## Homo sapiens Q53G79 (Carnitine O-palmitoyltransferase 2, mitochondrial)

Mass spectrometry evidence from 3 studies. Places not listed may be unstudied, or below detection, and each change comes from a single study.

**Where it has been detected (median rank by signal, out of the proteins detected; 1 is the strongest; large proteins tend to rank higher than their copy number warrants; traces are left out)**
- prostate tumor orthograft (Homo sapiens with Mus musculus) — no. 1200 of 2700 (1 study)
- interventricular septum — no. 2400 of 5400 (1 study)
- organotypic epidermis — no. 3600 of 6700 (1 study)